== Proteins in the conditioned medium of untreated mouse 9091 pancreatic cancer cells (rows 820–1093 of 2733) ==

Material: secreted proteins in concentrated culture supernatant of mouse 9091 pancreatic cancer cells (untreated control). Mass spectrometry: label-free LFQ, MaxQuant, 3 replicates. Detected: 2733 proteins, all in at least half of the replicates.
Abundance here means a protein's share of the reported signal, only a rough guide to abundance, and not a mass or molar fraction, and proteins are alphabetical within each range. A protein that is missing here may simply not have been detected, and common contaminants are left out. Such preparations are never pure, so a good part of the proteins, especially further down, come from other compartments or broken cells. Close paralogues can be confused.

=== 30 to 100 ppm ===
2200002D01Rik (RIKEN cDNA 2200002D01 gene); Aacs (Acetoacetyl-CoA synthetase); Abracl (Costars family protein ABRACL); Acaca (Acetyl-CoA carboxylase 1); Acadl (Long-chain specific acyl-CoA dehydrogenase, mitochondrial); Acat1 (Acetyl-CoA acetyltransferase, mitochondrial); Acp1 (Low molecular weight phosphotyrosine protein phosphatase); Actl6a (Actin-like protein 6A); Actr1a (Alpha-centractin); Acy1 (Aminoacylase-1); Adam15 (Disintegrin and metalloproteinase domain-containing protein 15); Adam19 (Disintegrin and metalloproteinase domain-containing protein 19); Adgrl3 (Adhesion G protein-coupled receptor L3); Ahnak2; Ahsa1 (Activator of 90 kDa heat shock protein ATPase homolog 1); Aimp1 (Aminoacyl tRNA synthase complex-interacting multifunctional protein 1); Ak1 (Adenylate kinase isoenzyme 1); Akr1b8 (Aldose reductase-related protein 2); Alcam (CD166 antigen); Aldh1a1 (Aldehyde dehydrogenase 1A1); Aldh7a1 (Alpha-aminoadipic semialdehyde dehydrogenase).
Alyref (THO complex subunit 4); Ankh (Mineralization regulator ANKH); Anp32e (Acidic leucine-rich nuclear phosphoprotein 32 family member E); Ap2a1 (AP-2 complex subunit alpha-1); Areg (Amphiregulin); Arhgap1 (Rho GTPase-activating protein 1); Arpc3 (Actin-related protein 2/3 complex subunit 3); Arsk (Arylsulfatase K); Asl (Argininosuccinate lyase); Atp1a1 (Sodium/potassium-transporting ATPase subunit alpha-1); B3GNT2 (N-acetyllactosaminide beta-1,3-N-acetylglucosaminyltransferase 2); Bag1 (BAG family molecular chaperone regulator 1); Bdnf (Neurotrophic factor BDNF precursor form); Bin1 (Myc box-dependent-interacting protein 1); Bola2 (BolA-like protein 2); Bpnt1 (3'(2'),5'-bisphosphate nucleotidase 1); Cab39 (Calcium-binding protein 39); Cachd1 (VWFA and cache domain-containing protein 1); Cacybp (Calcyclin-binding protein); Caprin1 (Caprin-1); Cat (Catalase).
Cav1 (Caveolin-1); Cbx3 (Chromobox protein homolog 3); Cdk5rap2 (CDK5 regulatory subunit-associated protein 2); Chordc1 (Cysteine and histidine-rich domain-containing protein 1); Clu (Clusterin); Cnpy2 (Protein canopy homolog 2); Copg1 (Coatomer subunit gamma-1); Cops2 (COP9 signalosome complex subunit 2); Cops3 (COP9 signalosome complex subunit 3); Cops4 (COP9 signalosome complex subunit 4); Crip1 (Cysteine-rich protein 1); Crk (Adapter molecule crk); Ctps1 (CTP synthase 1); Cul1 (Cullin-1); Cycs (Cytochrome c, somatic); Cyrib (CYFIP-related Rac1 interactor B); Czib (CXXC motif containing zinc binding protein); Dars2 (Aspartate--tRNA ligase, mitochondrial); Dbnl (Drebrin-like protein); Dcps (m7GpppX diphosphatase); Ddx3x/D1Pas1 (ATP-dependent RNA helicase DDX3X).
Ddx6 (Probable ATP-dependent RNA helicase DDX6); Dhx15 (ATP-dependent RNA helicase DHX15); Dnm2 (Dynamin-2); Dock7 (Dedicator of cytokinesis protein 7); Dsg2 (Desmoglein-2); Dst (Dystonin); Dync2h1 (Cytoplasmic dynein 2 heavy chain 1); Efhd2 (EF-hand domain-containing protein D2); Egfr (Epidermal growth factor receptor); Ehd2 (EH domain-containing protein 2); Eif1a (Eukaryotic translation initiation factor 1A); Eif2a (Eukaryotic translation initiation factor 2A); Eif2s2 (Eukaryotic translation initiation factor 2 subunit 2); Eif3g (Eukaryotic translation initiation factor 3 subunit G); Eif3h (Eukaryotic translation initiation factor 3 subunit H); Eloc (Elongin-C); Eml1 (Echinoderm microtubule-associated protein-like 1); Eml2 (Echinoderm microtubule-associated protein-like 2); Ephb4 (Ephrin type-B receptor 4); Eps15l1 (Epidermal growth factor receptor substrate 15-like 1); Eps8 (Epidermal growth factor receptor kinase substrate 8).
Erfe (Erythroferrone); Erh (Enhancer of rudimentary homolog); Erp29 (Endoplasmic reticulum resident protein 29); Etf1 (Eukaryotic peptide chain release factor subunit 1); Extl2 (Exostosin-like 2); F11r (Junctional adhesion molecule A); Fah (Fumarylacetoacetase); Farsb (Phenylalanine--tRNA ligase beta subunit); Fgfr1 (Fibroblast growth factor receptor 1); Fkbp2 (Peptidyl-prolyl cis-trans isomerase FKBP2); Flrt2 (Leucine-rich repeat transmembrane protein FLRT2); Flrt3 (Leucine-rich repeat transmembrane protein FLRT3); Fsip2 (Fibrous sheath-interacting protein 2); Fstl3 (Follistatin-related protein 3); Fuca2 (Plasma alpha-L-fucosidase); Fus (RNA-binding protein FUS); Fxr1 (RNA-binding protein FXR1); G6pdx (Glucose-6-phosphate 1-dehydrogenase X); Gclc (Glutamate--cysteine ligase catalytic subunit); Gcnt1 (Beta-1,3-galactosyl-O-glycosyl-glycoprotein beta-1,6-N-acetylglucosaminyltransferase); Gfra2 (GDNF family receptor alpha-2).
Gfus (GDP-L-fucose synthase); Ghr (Growth hormone receptor); Gla (Alpha-galactosidase A); Gm2a (Ganglioside GM2 activator); Gmfb (Glia maturation factor beta); Gnas (Guanine nucleotide-binding protein G(s) subunit alpha isoforms short); Gnptg (N-acetylglucosamine-1-phosphotransferase subunit gamma); Golim4 (Golgi integral membrane protein 4); Grb2 (Growth factor receptor-bound protein 2); H1-5 (Histone H1.5); Hdlbp (Vigilin); Hmgb2 (High mobility group protein B2); Hmgn2 (Non-histone chromosomal protein HMG-17); Hnrnpd (Heterogeneous nuclear ribonucleoprotein D0); Hnrnpf (Heterogeneous nuclear ribonucleoprotein F); Hnrnpl (Heterogeneous nuclear ribonucleoprotein L); Hnrnpul2 (Heterogeneous nuclear ribonucleoprotein U-like protein 2); Hsph1 (Heat shock protein 105 kDa); Hydin (Hydrocephalus-inducing protein); Ids (Iduronate 2-sulfatase); Il4r (Interleukin-4 receptor subunit alpha).
Ilf3 (Interleukin enhancer-binding factor 3); Impdh2 (Inosine-5'-monophosphate dehydrogenase 2); Isg15 (Ubiquitin-like protein ISG15); Itga3 (Integrin alpha-3); Kiaa0319l (Dyslexia-associated protein KIAA0319-like protein); Kirrel1 (Kin of IRRE-like protein 1); Klc1 (Kinesin light chain 1); Ktn1 (Kinectin); Lactb2 (Endoribonuclease LACTB2); Lars1 (Leucine--tRNA ligase, cytoplasmic); Lnpep (Leucyl-cystinyl aminopeptidase); Lrp8 (Low-density lipoprotein receptor-related protein 8); Lrrc59 (Leucine-rich repeat-containing protein 59); Man2a1 (Alpha-mannosidase 2); Map2k1 (Dual specificity mitogen-activated protein kinase kinase 1); Mat2a (S-adenosylmethionine synthase isoform type-2); Matn2 (Matrilin-2); Mbtps1 (Membrane-bound transcription factor site-1 protease); Memo1 (Protein MEMO1); Metrnl (Meteorin-like protein); Mgat2 (Alpha-1,6-mannosyl-glycoprotein 2-beta-N-acetylglucosaminyltransferase).
Mgp (Matrix Gla protein); Mmp14 (Matrix metalloproteinase-14); Mprip (Myosin phosphatase Rho-interacting protein); Mri1 (Methylthioribose-1-phosphate isomerase); Mt1 (Metallothionein-1); Mt2 (Metallothionein-2); Nagk (N-acetyl-D-glucosamine kinase); Nans (N-acetylneuraminate-9-phosphate synthase); Nckap1 (Nck-associated protein 1); Ndrg1 (Protein NDRG1); Ndst1 (Bifunctional heparan sulfate N-deacetylase/N-sulfotransferase 1); Nfkb1 (Nuclear factor NF-kappa-B p105 subunit); Nherf1 (Na(+)/H(+) exchange regulatory cofactor NHE-RF1); Nit2 (Omega-amidase NIT2); Nln (Neurolysin, mitochondrial); Nmt1 (Glycylpeptide N-tetradecanoyltransferase 1); Nono (Non-POU domain-containing octamer-binding protein); Nt5c (5'(3')-deoxyribonucleotidase, cytosolic type); Oat (Ornithine aminotransferase, mitochondrial); Oxct1 (Succinyl-CoA:3-ketoacid coenzyme A transferase 1, mitochondrial); Pacsin2 (Protein kinase C and casein kinase substrate in neurons protein 2).
Palm (Paralemmin-1); Pcdh7 (Protocadherin 7); Pcdh9 (Protocadherin 9); Pcolce2 (Procollagen C-endopeptidase enhancer 2); Pdap1 (28 kDa heat- and acid-stable phosphoprotein); Pdlim2 (PDZ and LIM domain protein 2); Pdlim7 (PDZ and LIM domain protein 7); Pdxk (Pyridoxal kinase); Pfdn2 (Prefoldin subunit 2); Pgm2 (Phosphopentomutase); Pgp (Glycerol-3-phosphate phosphatase); Pitpnb (Phosphatidylinositol transfer protein beta isoform); Plaur (Urokinase plasminogen activator surface receptor); Plin3 (Perilipin-3); Pofut2 (GDP-fucose protein O-fucosyltransferase 2); Ppp1r18 (Phostensin); Ppp2r2a (Serine/threonine-protein phosphatase 2A 55 kDa regulatory subunit B alpha isoform); Ppp3ca (Protein phosphatase 3 catalytic subunit alpha); Ppp3r1 (Calcineurin subunit B type 1); Prcp (Lysosomal Pro-X carboxypeptidase); Prdx3 (Thioredoxin-dependent peroxide reductase, mitochondrial).
Prim1 (DNA primase small subunit); Prkar1a (cAMP-dependent protein kinase type I-alpha regulatory subunit); Pros1 (Vitamin K-dependent protein S); Prpf19 (Pre-mRNA-processing factor 19); Prune2 (Protein prune homolog 2); Psmc3 (26S proteasome regulatory subunit 6A); Psmc4 (26S proteasome regulatory subunit 6B); Psmc5 (26S proteasome regulatory subunit 8); Psmd12 (26S proteasome non-ATPase regulatory subunit 12); Psme2 (Proteasome activator complex subunit 2); Ptpn11 (Tyrosine-protein phosphatase non-receptor type 11); Ptprs (Receptor-type tyrosine-protein phosphatase S); Pura (Transcriptional activator protein Pur-alpha); Pvr (Poliovirus receptor); Pycr3 (Pyrroline-5-carboxylate reductase 3); Q91V76 (Ester hydrolase C11orf54 homolog); Qdpr (Dihydropteridine reductase); Rab14 (Ras-related protein Rab-14); Rab1a (Ras-related protein Rab-1A); Rbmxl1 (RNA binding motif protein, X-linked-like-1); Rcn2 (Reticulocalbin-2).
Rock1 (Rho-associated protein kinase 1); Rpl10/Rpl10l (Large ribosomal subunit protein uL16); Rpl22 (Large ribosomal subunit protein eL22); Rpl23 (Large ribosomal subunit protein uL14); Rpl24 (Large ribosomal subunit protein eL24); Rpl26 (Large ribosomal subunit protein uL24); Rpl27a (Large ribosomal subunit protein uL15); Rpl32 (Large ribosomal subunit protein eL32); Rpl34 (Large ribosomal subunit protein eL34); Rpl35a (Large ribosomal subunit protein eL33); Rpl36a (Large ribosomal subunit protein eL42); Rpl9 (Large ribosomal subunit protein uL6); Rps14 (Small ribosomal subunit protein uS11); Rps23 (Small ribosomal subunit protein uS12); Rps24 (Small ribosomal subunit protein eS24); Rsu1 (Ras suppressor protein 1); Rtn3 (Reticulon-3); S100a1 (Protein S100-A1); S100a13 (Protein S100-A13); Scrn1 (Secernin-1); Sdcbp (Syntenin-1).
Sdf2 (Stromal cell-derived factor 2); Sec23a (Protein transport protein Sec23A); Sema3e (Semaphorin-3E); Septin8 (Septin-8); Serpinb9b (R86); Sf3b1 (Splicing factor 3B subunit 1); Sfpq (Splicing factor, proline- and glutamine-rich); Sgta (Small glutamine-rich tetratricopeptide repeat-containing protein alpha); Skp1 (S-phase kinase-associated protein 1); Slk (STE20-like serine/threonine-protein kinase); Snrnp200 (U5 small nuclear ribonucleoprotein 200 kDa helicase); Snx1 (Sorting nexin-1); Snx12 (Sorting nexin-12); Spag9 (C-Jun-amino-terminal kinase-interacting protein 4); Sqstm1 (Sequestosome-1); Srm (Spermidine synthase); Srp72 (Signal recognition particle subunit SRP72); Srsf2 (Serine/arginine-rich splicing factor 2); Ssb (Lupus La protein homolog); Stc2 (Stanniocalcin-2); Strn3 (Striatin-3).
Stx12 (Syntaxin-12); Stx7 (Syntaxin-7); Swap70 (Switch-associated protein 70); Tfg (TFG protein); Tgfb1 (Transforming growth factor beta-1 proprotein); Thbd (Thrombomodulin); Thop1 (Thimet oligopeptidase); Thrap3 (Thyroid hormone receptor-associated protein 3); Tjp2 (Tight junction protein 2); Trim28 (Transcription intermediary factor 1-beta); Tsku (Tsukushi); Twf1 (Twinfilin-1); Twsg1 (Twisted gastrulation protein homolog 1); Ube2d3/Ube2d2 (Ubiquitin-conjugating enzyme E2 D3); Ube2i (SUMO-conjugating enzyme UBC9); Ubl7 (Ubiquitin-like protein 7); Uchl1 (Ubiquitin carboxyl-terminal hydrolase isozyme L1); Uchl3/Uchl4 (Ubiquitin carboxyl-terminal hydrolase isozyme L3); Unc45a (Protein unc-45 homolog A); Usp9x (Ubiquitin carboxyl-terminal hydrolase 9X); Vbp1 (Prefoldin subunit 3).
Wnk1 (Serine/threonine-protein kinase WNK1).